== PC 22:5_22:6 ==

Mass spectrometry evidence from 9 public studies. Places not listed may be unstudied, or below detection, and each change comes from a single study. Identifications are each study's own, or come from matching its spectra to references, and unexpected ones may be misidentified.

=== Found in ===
heart (Mus musculus)	2 studies
skeletal muscle (Danio rerio)	1 study
MIA PaCa-2 cells (Homo sapiens)	1 study
kidney (Mus musculus)	1 study
skeletal muscle (Mus musculus)	1 study
testis (Mus musculus)	1 study
retina (Mus musculus)	1 study
optic tectum (Xenopus laevis)	1 study

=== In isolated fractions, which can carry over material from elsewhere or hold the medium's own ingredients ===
skeletal muscle, mitochondria (Mus musculus)	1 study

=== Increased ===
lauric acid-rich diet vs normal chow, both with vehicle — plasma of female mice with experimental autoimmune encephalomyelitis — 6.2x (n=9)

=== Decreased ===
VLCAD knockout vs wild type, both on high-fat diet and fasted — hearts of seven-month-old male mice on a high-fat diet, fasted 24 h — 2.1x (n=10)